== Mars (Methionine--tRNA ligase, cytoplasmic) in Mus musculus [E9QB02] ==

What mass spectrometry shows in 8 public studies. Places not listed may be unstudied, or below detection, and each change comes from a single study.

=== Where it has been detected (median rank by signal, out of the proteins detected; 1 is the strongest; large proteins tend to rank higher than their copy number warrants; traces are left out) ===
* NSC-34 cells [no. 150 of 6300 (1 study)]
* MH22a cells [no. 260 of 6300 (1 study)]
* N9 microglia [no. 300 of 6300 (1 study)]
* cortical astrocytes [no. 440 of 6500 (1 study)]
* lens fiber cells [no. 390 of 2300 (1 study)]
* nucleus accumbens [no. 1300 of 5400 (1 study)]
* muscle [no. 1100 of 3500 (1 study)]
* Hepa 1-6 cells [no. 1600 of 4500 (1 study)]

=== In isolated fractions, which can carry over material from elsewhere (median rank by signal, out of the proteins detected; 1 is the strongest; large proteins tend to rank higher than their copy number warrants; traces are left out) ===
* pancreas, soluble fraction [no. 540 of 4000 (1 study)]

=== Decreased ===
* mouse MH22a hepatoma cells | tirapazamine-resistant subline (kept in 5 µM tirapazamine) vs parental line | 1.4× (n=3)

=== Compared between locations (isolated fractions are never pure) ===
* Mus musculus | liver vs brain | 1.7× higher (n=2)